== anp32e – Acidic leucine-rich nuclear phosphoprotein 32 family member E in Xenopus laevis [Q7ZY40] ==

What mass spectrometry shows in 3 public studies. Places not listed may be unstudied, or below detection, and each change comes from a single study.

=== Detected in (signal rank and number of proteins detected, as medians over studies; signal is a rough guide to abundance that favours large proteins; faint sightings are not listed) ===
- oocytes | #1100 of 5100 (1 study)
- animal cap blastomeres | #470 of 740 (1 study)

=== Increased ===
- UV-C irradiated DNA vs untreated DNA, in sperm chromatin re-isolated from Xenopus laevis egg extract: 2.6x (n=4)